Title: Culture medium metabolites of human BT-474 breast cancer cells treated with TVB-2640 (denifanstat) for 24 h

TVB-2640 (denifanstat) is a selective inhibitor of fatty acid synthase (FASN), the enzyme of de novo fatty acid synthesis. BT-474 breast cancer cells in RPMI-1640 were treated with 5 µM TVB-2640 or DMSO vehicle for 24 h. The conditioned medium was then analysed by targeted HILIC LC-MS/MS in positive ion mode.

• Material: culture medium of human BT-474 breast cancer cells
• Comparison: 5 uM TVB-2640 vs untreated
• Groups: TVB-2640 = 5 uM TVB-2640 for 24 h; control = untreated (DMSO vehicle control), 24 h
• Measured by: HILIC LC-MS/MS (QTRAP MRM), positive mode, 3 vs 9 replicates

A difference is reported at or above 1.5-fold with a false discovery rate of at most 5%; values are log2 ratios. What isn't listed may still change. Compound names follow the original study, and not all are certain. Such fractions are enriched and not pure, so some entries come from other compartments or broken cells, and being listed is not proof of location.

Of 38 compounds compared, none was higher and 1 lower in “TVB-2640” than in “control”.

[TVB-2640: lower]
• Alanine; -0.8, 3/3 agree, q=5e-08

Alanine is lower in medium from treated cells. This suggests reduced alanine release by the cells.